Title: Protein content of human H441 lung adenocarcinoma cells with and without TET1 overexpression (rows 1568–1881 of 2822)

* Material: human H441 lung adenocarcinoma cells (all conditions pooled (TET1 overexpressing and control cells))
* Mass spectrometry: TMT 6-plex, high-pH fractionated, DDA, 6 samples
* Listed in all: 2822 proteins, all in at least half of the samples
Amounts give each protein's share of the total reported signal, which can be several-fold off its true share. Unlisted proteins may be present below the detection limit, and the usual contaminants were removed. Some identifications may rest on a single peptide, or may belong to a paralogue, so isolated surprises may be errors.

rank	gene_name	accession	name	abundance (ppm)
1568	NHERF2	Q15599	Na(+)/H(+) exchange regulatory cofactor NHE-RF2	35
1569	B4GAT1	O43505	Beta-1,4-glucuronyltransferase 1	35
1570	NARS1	O43776	Asparagine--tRNA ligase, cytoplasmic	35
1571	NRAS	P01111	GTPase NRas	35
1572	FDFT1	P37268	Squalene synthase	34
1573	ANXA7	P20073	Annexin A7	34
1574	CDK11B	P21127	Cyclin-dependent kinase 11B	34
1575	RRP12	Q5JTH9	RRP12-like protein	34
1576	PWP2	Q15269	Periodic tryptophan protein 2 homolog	34
1577	CSRP1	P21291	Cysteine and glycine-rich protein 1	34
1578	TMEM126A	Q9H061	Transmembrane protein 126A	34
1579	PYGB	P11216	Glycogen phosphorylase, brain form	34
1580	PRPF3	O43395	U4/U6 small nuclear ribonucleoprotein Prp3	34
1581	CAPZA2	P47755	F-actin-capping protein subunit alpha-2	34
1582	RBM8A	Q9Y5S9	RNA-binding protein 8A	34
1583	CUL4B	Q13620	Cullin-4B	34
1584	MRPL53	Q96EL3	Large ribosomal subunit protein mL53	34
1585	NDUFB10	O96000	NADH dehydrogenase [ubiquinone] 1 beta subcomplex subunit 10	33
1586	TST	Q16762	Thiosulfate sulfurtransferase	33
1587	PIP4K2C	Q8TBX8	Phosphatidylinositol 5-phosphate 4-kinase type-2 gamma	33
1588	PPIE	Q9UNP9	Peptidyl-prolyl cis-trans isomerase E	33
1589	MYADM	Q96S97	Myeloid-associated differentiation marker	33
1590	GATAD2A	Q86YP4	Transcriptional repressor p66-alpha	33
1591	IER3IP1	Q9Y5U9	Immediate early response 3-interacting protein 1	33
1592	RFC5	P40937	Replication factor C subunit 5	33
1593	S100A4	P26447	Protein S100-A4	33
1594	SFXN3	Q9BWM7	Sideroflexin-3	33
1595	YBX3	P16989	Y-box-binding protein 3	33
1596	MTX2	O75431	Metaxin-2	33
1597	ADGRF1	Q5T601	Adhesion G-protein coupled receptor F1	33
1598	KRI1	Q8N9T8	Protein KRI1 homolog	32
1599	LSM12	Q3MHD2	Protein LSM12	32
1600	NOL7	Q9UMY1	U3 small nucleolar RNA-associated protein NOL7	32
1601	ZNF326	Q5BKZ1	DBIRD complex subunit ZNF326	32
1602	SEC13	P55735	Protein SEC13 homolog	32
1603	FTH1	P02794	Ferritin heavy chain	32
1604	DDX19A	Q9NUU7	ATP-dependent RNA helicase DDX19A	32
1605	NUP155	O75694	Nuclear pore complex protein Nup155	32
1606	CLPB	Q9H078	Mitochondrial disaggregase	31
1607	COPB1	P53618	Coatomer subunit beta	31
1608	AK1	P00568	Adenylate kinase isoenzyme 1	31
1609	TMEM167A	Q8TBQ9	Protein kish-A	31
1610	PLOD3	O60568	Multifunctional procollagen lysine hydroxylase and glycosyltransferase LH3	31
1611	IST1	P53990	IST1 homolog	31
1612	EMC2	Q15006	ER membrane protein complex subunit 2	31
1613	CANT1	Q8WVQ1	Soluble calcium-activated nucleotidase 1	31
1614	BYSL	Q13895	Bystin	31
1615	SYTL2	Q9HCH5	Synaptotagmin-like protein 2	31
1616	MRPL30	Q8TCC3	Large ribosomal subunit protein uL30m	31
1617	CD2AP	Q9Y5K6	CD2-associated protein	31
1618	FDXR	P22570	NADPH:adrenodoxin oxidoreductase, mitochondrial	31
1619	METAP1	P53582	Methionine aminopeptidase 1	30
1620	ATP2C1	P98194	Calcium-transporting ATPase type 2C member 1	30
1621	AP3D1	O14617	AP-3 complex subunit delta-1	30
1622	RBM28	Q9NW13	RNA-binding protein 28	30
1623	AKR1A1	P14550	Aldo-keto reductase family 1 member A1	30
1624	EEF1E1	O43324	Eukaryotic translation elongation factor 1 epsilon-1	30
1625	AAAS	Q9NRG9	Aladin	30
1626	VPS26A	O75436	Vacuolar protein sorting-associated protein 26A	30
1627	TM9SF3	Q9HD45	Transmembrane 9 superfamily member 3	30
1628	STIM1	Q13586	Stromal interaction molecule 1	30
1629	PRKRIP1	Q9H875	PRKR-interacting protein 1	30
1630	RANBP3	Q9H6Z4	Ran-binding protein 3	30
1631	UBE2L3	P68036	Ubiquitin-conjugating enzyme E2 L3	30
1632	FLII	Q13045	Protein flightless-1 homolog	30
1633	RPF2	Q9H7B2	Ribosome production factor 2 homolog	30
1634	CCNT1	O60563	Cyclin-T1	30
1635	MRPL46	Q9H2W6	Large ribosomal subunit protein mL46	30
1636	FARSA	Q9Y285	Phenylalanine--tRNA ligase alpha subunit	30
1637	MSH6	P52701	DNA mismatch repair protein Msh6	30
1638	PHF6	Q8IWS0	PHD finger protein 6	29
1639	DSTN	P60981	Destrin	29
1640	ARHGAP1	Q07960	Rho GTPase-activating protein 1	29
1641	BIN1	O00499	Myc box-dependent-interacting protein 1	29
1642	PPAN	Q9NQ55	Suppressor of SWI4 1 homolog	29
1643	DNAJB6	O75190	DnaJ homolog subfamily B member 6	29
1644	GOT1	P17174	Aspartate aminotransferase, cytoplasmic	29
1645	OS9	Q13438	Protein OS-9	29
1646	NPC1	O15118	NPC intracellular cholesterol transporter 1	29
1647	NDUFA10	O95299	NADH dehydrogenase [ubiquinone] 1 alpha subcomplex subunit 10, mitochondrial	29
1648	NDUFS4	O43181	NADH dehydrogenase [ubiquinone] iron-sulfur protein 4, mitochondrial	29
1649	EMB	Q6PCB8	Embigin	29
1650	UPF1	Q92900	Regulator of nonsense transcripts 1	29
1651	MAPK1	P28482	Mitogen-activated protein kinase 1	29
1652	CAVIN2	O95810	Caveolae-associated protein 2	28
1653	GNA13	Q14344	Guanine nucleotide-binding protein subunit alpha-13	28
1654	DNAJB11	Q9UBS4	DnaJ homolog subfamily B member 11	28
1655	HARS1	P12081	Histidine--tRNA ligase, cytoplasmic	28
1656	CARHSP1	Q9Y2V2	Calcium-regulated heat-stable protein 1	28
1657	MME	P08473	Neprilysin	28
1658	BRD4	O60885	Bromodomain-containing protein 4	28
1659	OSBP	P22059	Oxysterol-binding protein 1	28
1660	COIL	P38432	Coilin	28
1661	EXOSC5	Q9NQT4	Exosome complex component RRP46	28
1662	MMTAG2	Q9BU76	Multiple myeloma tumor-associated protein 2	28
1663	BUD31	P41223	Protein BUD31 homolog	27
1664	SMC2	O95347	Structural maintenance of chromosomes protein 2	27
1665	DDX39A	O00148	ATP-dependent RNA helicase DDX39A	27
1666	RPL37A	P61513	Large ribosomal subunit protein eL43	27
1667	TOLLIP	Q9H0E2	Toll-interacting protein	27
1668	TMED7	Q9Y3B3	Transmembrane emp24 domain-containing protein 7	27
1669	SRP54	P61011	Signal recognition particle subunit SRP54	27
1670	RNF213	Q63HN8	E3 ubiquitin-protein ligase RNF213	27
1671	TMT1B	Q6UX53	Thiol S-methyltransferase TMT1B	27
1672	PAK1IP1	Q9NWT1	p21-activated protein kinase-interacting protein 1	26
1673	HEXB	P07686	Beta-hexosaminidase subunit beta	26
1674	TXNL4A	P83876	Thioredoxin-like protein 4A	26
1675	TOX4	O94842	TOX high mobility group box family member 4	26
1676	CYFIP1	Q7L576	Cytoplasmic FMR1-interacting protein 1	26
1677	TEX264	Q9Y6I9	Testis-expressed protein 264	26
1678	TMX2	Q9Y320	Thioredoxin-related transmembrane protein 2	26
1679	NIPSNAP2	O75323	Protein NipSnap homolog 2	26
1680	ATP6V1A	P38606	V-type proton ATPase catalytic subunit A	26
1681	NOP16	Q9Y3C1	Nucleolar protein 16	25
1682	STXBP3	O00186	Syntaxin-binding protein 3	25
1683	KPNA6	O60684	Importin subunit alpha-7	25
1684	EPS8	Q12929	Epidermal growth factor receptor kinase substrate 8	25
1685	ZNHIT6	Q9NWK9	Box C/D snoRNA protein 1	25
1686	YIPF6	Q96EC8	Protein YIPF6	25
1687	QARS1	P47897	Glutamine--tRNA ligase	25
1688	TMEM97	Q5BJF2	Sigma intracellular receptor 2	25
1689	SNRPF	P62306	Small nuclear ribonucleoprotein F	25
1690	MCCC1	Q96RQ3	Methylcrotonoyl-CoA carboxylase subunit alpha, mitochondrial	25
1691	NDUFB3	O43676	NADH dehydrogenase [ubiquinone] 1 beta subcomplex subunit 3	25
1692	MX1	P20591	Interferon-induced GTP-binding protein Mx1	25
1693	COPS2	P61201	COP9 signalosome complex subunit 2	25
1694	CPSF3	Q9UKF6	Cleavage and polyadenylation specificity factor subunit 3	24
1695	PTBP3	O95758	Polypyrimidine tract-binding protein 3	24
1696	ATP6AP1	Q15904	V-type proton ATPase subunit S1	24
1697	LITAF	Q99732	Lipopolysaccharide-induced tumor necrosis factor-alpha factor	24
1698	MAP1LC3B2	A6NCE7	Microtubule-associated protein 1 light chain 3 beta 2	24
1699	EBP	Q15125	3-beta-hydroxysteroid-Delta(8),Delta(7)-isomerase	24
1700	RAB35	Q15286	Ras-related protein Rab-35	24
1701	ZC3H14	Q6PJT7	Zinc finger CCCH domain-containing protein 14	24
1702	KIF23	Q02241	Kinesin-like protein KIF23	24
1703	MUC21	Q5SSG8	Mucin-21	24
1704	CSTF3	Q12996	Cleavage stimulation factor subunit 3	24
1705	PFDN4	Q9NQP4	Prefoldin subunit 4	24
1706	COA3	Q9Y2R0	Cytochrome c oxidase assembly factor 3 homolog, mitochondrial	24
1707	TWF2	Q6IBS0	Twinfilin-2	24
1708	RECQL	P46063	ATP-dependent DNA helicase Q1	24
1709	MAN2A1	Q16706	Alpha-mannosidase 2	23
1710	RRP7BP	Q9NSQ0	Putative ribosomal RNA-processing protein 7 homolog B	23
1711	GMFB	P60983	Glia maturation factor beta	23
1712	SPINT1	O43278	Kunitz-type protease inhibitor 1	23
1713	SEPTIN7	Q16181	Septin-7	23
1714	ATP1B1	P05026	Sodium/potassium-transporting ATPase subunit beta-1	23
1715	BOD1L1	Q8NFC6	Biorientation of chromosomes in cell division protein 1-like 1	23
1716	MMGT1	Q8N4V1	ER membrane protein complex subunit 5	23
1717	SH3GLB1	Q9Y371	Endophilin-B1	23
1718	CHMP2B	Q9UQN3	Charged multivesicular body protein 2b	23
1719	NECTIN2	Q92692	Nectin-2	23
1720	SGTA	O43765	Small glutamine-rich tetratricopeptide repeat-containing protein alpha	23
1721	RBX1	P62877	E3 ubiquitin-protein ligase RBX1	23
1722	FKBP1A	P62942	Peptidyl-prolyl cis-trans isomerase FKBP1A	23
1723	MTFP1	Q9UDX5	Mitochondrial fission process protein 1	23
1724	DDRGK1	Q96HY6	DDRGK domain-containing protein 1	23
1725	GTPBP10	A4D1E9	GTP-binding protein 10	22
1726	PREB	Q9HCU5	Guanine nucleotide-exchange factor SEC12	22
1727	PPP4R2	Q9NY27	Serine/threonine-protein phosphatase 4 regulatory subunit 2	22
1728	MDK	P21741	Midkine	22
1729	FHL2	Q14192	Four and a half LIM domains protein 2	22
1730	NUP54	Q7Z3B4	Nucleoporin p54	22
1731	CMC1	Q7Z7K0	COX assembly mitochondrial protein homolog	22
1732	CHAMP1	Q96JM3	Chromosome alignment-maintaining phosphoprotein 1	22
1733	PGM2L1	Q6PCE3	Glucose 1,6-bisphosphate synthase	22
1734	SBDS	Q9Y3A5	Ribosome maturation protein SBDS	22
1735	SLC38A10	Q9HBR0	Solute carrier family 38 member 10	22
1736	ERLEC1	Q96DZ1	Endoplasmic reticulum lectin 1	22
1737	PEBP1	P30086	Phosphatidylethanolamine-binding protein 1	22
1738	GRB2	P62993	Growth factor receptor-bound protein 2	22
1739	PSMB5	P28074	Proteasome subunit beta type-5	22
1740	NAT10	Q9H0A0	RNA cytidine acetyltransferase	22
1741	YLPM1	P49750	YLP motif-containing protein 1	22
1742	UFL1	O94874	E3 UFM1-protein ligase 1	22
1743	DDAH1	O94760	N(G),N(G)-dimethylarginine dimethylaminohydrolase 1	22
1744	HTT	P42858	Huntingtin	22
1745	RRP1B	Q14684	Ribosomal RNA processing protein 1 homolog B	22
1746	ESRP1	Q6NXG1	Epithelial splicing regulatory protein 1	22
1747	COPG2	Q9UBF2	Coatomer subunit gamma-2	21
1748	MAOA	P21397	Amine oxidase [flavin-containing] A	21
1749	LARP7	Q4G0J3	La-related protein 7	21
1750	HIP1R	O75146	Huntingtin-interacting protein 1-related protein	21
1751	AGR2	O95994	Anterior gradient protein 2 homolog	21
1752	LSM14B	Q9BX40	Protein LSM14 homolog B	21
1753	GFUS	Q13630	GDP-L-fucose synthase	21
1754	NSRP1	Q9H0G5	Nuclear speckle splicing regulatory protein 1	21
1755	PES1	O00541	Pescadillo homolog	21
1756	GOLGA4	Q13439	Golgin subfamily A member 4	21
1757	PYCR3	Q53H96	Pyrroline-5-carboxylate reductase 3	21
1758	POLD3	Q15054	DNA polymerase delta subunit 3	21
1759	RBFOX2	O43251	RNA binding protein fox-1 homolog 2	21
1760	PDLIM5	Q96HC4	PDZ and LIM domain protein 5	21
1761	UBE2L6	O14933	Ubiquitin/ISG15-conjugating enzyme E2 L6	21
1762	SAP30BP	Q9UHR5	SAP30-binding protein	21
1763	THOC1	Q96FV9	THO complex subunit 1	21
1764	SCD	O00767	Stearoyl-CoA desaturase	21
1765	MPHOSPH10	O00566	U3 small nucleolar ribonucleoprotein protein MPP10	21
1766	CCNYL1	Q8N7R7	Cyclin-Y-like protein 1	21
1767	LAD1	O00515	Ladinin-1	20
1768	UBIAD1	Q9Y5Z9	UbiA prenyltransferase domain-containing protein 1	20
1769	GLUL	P15104	Glutamine synthetase	20
1770	SH3KBP1	Q96B97	SH3 domain-containing kinase-binding protein 1	20
1771	ERGIC1	Q969X5	Endoplasmic reticulum-Golgi intermediate compartment protein 1	20
1772	GOLGA5	Q8TBA6	Golgin subfamily A member 5	20
1773	DYNLRB2	Q8TF09	Dynein light chain roadblock-type 2	20
1774	ADSL	P30566	Adenylosuccinate lyase	20
1775	NFS1	Q9Y697	Cysteine desulfurase	20
1776	NCBP1	Q09161	Nuclear cap-binding protein subunit 1	20
1777	BABAM1	Q9NWV8	BRISC and BRCA1-A complex member 1	20
1778	NCSTN	Q92542	Nicastrin	20
1779	MRPS12	O15235	Small ribosomal subunit protein uS12m	20
1780	ANKLE2	Q86XL3	Ankyrin repeat and LEM domain-containing protein 2	20
1781	DNASE2	O00115	Deoxyribonuclease-2-alpha	20
1782	PBDC1	Q9BVG4	Protein PBDC1	20
1783	RDH14	Q9HBH5	Retinol dehydrogenase 14	20
1784	GLOD4	Q9HC38	Glyoxalase domain-containing protein 4	20
1785	ELOA	Q14241	Elongin-A	20
1786	MRPS7	Q9Y2R9	Small ribosomal subunit protein uS7m	20
1787	NUDT9	Q9BW91	ADP-ribose pyrophosphatase, mitochondrial	20
1788	ARHGEF2	Q92974	Rho guanine nucleotide exchange factor 2	20
1789	CUL3	Q13618	Cullin-3	20
1790	DBNL	Q9UJU6	Drebrin-like protein	20
1791	PPID	Q08752	Peptidyl-prolyl cis-trans isomerase D	20
1792	OAS2	P29728	2'-5'-oligoadenylate synthase 2	20
1793	RHOG	P84095	Rho-related GTP-binding protein RhoG	20
1794	CHORDC1	Q9UHD1	Cysteine and histidine-rich domain-containing protein 1	20
1795	CDK2	P24941	Cyclin-dependent kinase 2	19
1796	CLPX	O76031	ATP-dependent clpX-like chaperone, mitochondrial	19
1797	AHCTF1	Q8WYP5	Protein ELYS	19
1798	RETSAT	Q6NUM9	All-trans-retinol 13,14-reductase	19
1799	ARPC5L	Q9BPX5	Actin-related protein 2/3 complex subunit 5-like protein	19
1800	PLSCR1	O15162	Phospholipid scramblase 1	19
1801	DNTTIP2	Q5QJE6	Deoxynucleotidyltransferase terminal-interacting protein 2	19
1802	CDS1	Q92903	Phosphatidate cytidylyltransferase 1	19
1803	ARFGAP1	Q8N6T3	ADP-ribosylation factor GTPase-activating protein 1	19
1804	RBM22	Q9NW64	Pre-mRNA-splicing factor RBM22	19
1805	SUMF2	Q8NBJ7	Inactive C-alpha-formylglycine-generating enzyme 2	19
1806	DPF2	Q92785	Zinc finger protein ubi-d4	19
1807	EIF4G2	P78344	Eukaryotic translation initiation factor 4 gamma 2	19
1808	SF3B4	Q15427	Splicing factor 3B subunit 4	19
1809	TRIM56	Q9BRZ2	E3 ubiquitin-protein ligase TRIM56	19
1810	MMUT	P22033	Methylmalonyl-CoA mutase, mitochondrial	19
1811	GIPC1	O14908	PDZ domain-containing protein GIPC1	19
1812	ABCD3	P28288	ATP-binding cassette sub-family D member 3	19
1813	TARS2	Q9BW92	Threonine--tRNA ligase, mitochondrial	19
1814	STX7	O15400	Syntaxin-7	19
1815	POLR1B	Q9H9Y6	DNA-directed RNA polymerase I subunit RPA2	18
1816	NAGA	P17050	Alpha-N-acetylgalactosaminidase	18
1817	SRSF11	Q05519	Serine/arginine-rich splicing factor 11	18
1818	TMEM245	Q9H330	Transmembrane protein 245	18
1819	UQCC1	Q9NVA1	Ubiquinol-cytochrome c reductase complex assembly factor 1	18
1820	POLR1D	P0DPB6	DNA-directed RNA polymerases I and III subunit RPAC2	18
1821	RCOR1	Q9UKL0	REST corepressor 1	18
1822	LRRFIP1	Q32MZ4	Leucine-rich repeat flightless-interacting protein 1	18
1823	NUP160	Q12769	Nuclear pore complex protein Nup160	18
1824	DNAJC9	Q8WXX5	DnaJ homolog subfamily C member 9	18
1825	ARF6	P62330	ADP-ribosylation factor 6	18
1826	NT5C2	P49902	Cytosolic purine 5'-nucleotidase	18
1827	EHBP1L1	Q8N3D4	EH domain-binding protein 1-like protein 1	18
1828	AARS2	Q5JTZ9	Alanine--tRNA ligase, mitochondrial	18
1829	MPDU1	O75352	Mannose-P-dolichol utilization defect 1 protein	18
1830	DDX10	Q13206	Probable ATP-dependent RNA helicase DDX10	18
1831	TMEM63A	O94886	Mechanosensitive cation channel TMEM63A	17
1832	ALPG	P10696	Alkaline phosphatase, germ cell type	17
1833	MRPL34	Q9BQ48	Large ribosomal subunit protein bL34m	17
1834	CAMK2G	Q13555	Calcium/calmodulin-dependent protein kinase type II subunit gamma	17
1835	RAB43	Q86YS6	Ras-related protein Rab-43	17
1836	ENPP4	Q9Y6X5	Bis(5'-adenosyl)-triphosphatase ENPP4	17
1837	NDUFB1	O75438	NADH dehydrogenase [ubiquinone] 1 beta subcomplex subunit 1	17
1838	NAP1L4	Q99733	Nucleosome assembly protein 1-like 4	17
1839	G3BP2	Q9UN86	Ras GTPase-activating protein-binding protein 2	17
1840	MIA2	Q96PC5	Melanoma inhibitory activity protein 2	17
1841	VMA21	Q3ZAQ7	Vacuolar ATPase assembly integral membrane protein VMA21	17
1842	ARPC3	O15145	Actin-related protein 2/3 complex subunit 3	17
1843	FKBP2	P26885	Peptidyl-prolyl cis-trans isomerase FKBP2	17
1844	UBE2K	P61086	Ubiquitin-conjugating enzyme E2 K	17
1845	MRPS16	Q9Y3D3	Small ribosomal subunit protein bS16m	17
1846	RACGAP1	Q9H0H5	Rac GTPase-activating protein 1	17
1847	CHID1	Q9BWS9	Chitinase domain-containing protein 1	17
1848	TIMM29	Q9BSF4	Mitochondrial import inner membrane translocase subunit Tim29	17
1849	THOC5	Q13769	THO complex subunit 5	17
1850	MDC1	Q14676	Mediator of DNA damage checkpoint protein 1	17
1851	TRIP6	Q15654	Thyroid receptor-interacting protein 6	17
1852	LRBA	P50851	Lipopolysaccharide-responsive and beige-like anchor protein	16
1853	BAZ1A	Q9NRL2	Bromodomain adjacent to zinc finger domain protein 1A	16
1854	PARP12	Q9H0J9	Protein mono-ADP-ribosyltransferase PARP12	16
1855	NOP9	Q86U38	Nucleolar protein 9	16
1856	CDH3	P22223	Cadherin-3	16
1857	STX8	Q9UNK0	Syntaxin-8	16
1858	GPT2	Q8TD30	Alanine aminotransferase 2	16
1859	GPKOW	Q92917	G-patch domain and KOW motifs-containing protein	16
1860	PPP2R2A	P63151	Serine/threonine-protein phosphatase 2A 55 kDa regulatory subunit B alpha isoform	16
1861	CYB561	P49447	Transmembrane ascorbate-dependent reductase CYB561	16
1862	PTGES	O14684	Prostaglandin E synthase	16
1863	EIF4E	P06730	Eukaryotic translation initiation factor 4E	16
1864	NELFA	Q9H3P2	Negative elongation factor A	16
1865	TBL3	Q12788	Transducin beta-like protein 3	16
1866	SRPRA	P08240	Signal recognition particle receptor subunit alpha	16
1867	NCOR2	Q9Y618	Nuclear receptor corepressor 2	16
1868	NAA50	Q9GZZ1	N-alpha-acetyltransferase 50	16
1869	LDLR	P01130	Low-density lipoprotein receptor	16
1870	PURB	Q96QR8	Transcriptional regulator protein Pur-beta	16
1871	BCAS2	O75934	Pre-mRNA-splicing factor SPF27	16
1872	CCDC167	Q9P0B6	Coiled-coil domain-containing protein 167	16
1873	PRCC	Q92733	Proline-rich protein PRCC	16
1874	SRD5A3	Q9H8P0	Polyprenal reductase	16
1875	RPA2	P15927	Replication protein A 32 kDa subunit	16
1876	ACTR1A	P61163	Alpha-centractin	16
1877	DFFA	O00273	DNA fragmentation factor subunit alpha	16
1878	USE1	Q9NZ43	Vesicle transport protein USE1	15
1879	SDF2L1	Q9HCN8	Stromal cell-derived factor 2-like protein 1	15
1880	AIP	O00170	AH receptor-interacting protein	15
1881	NIFK	Q9BYG3	MKI67 FHA domain-interacting nucleolar phosphoprotein	15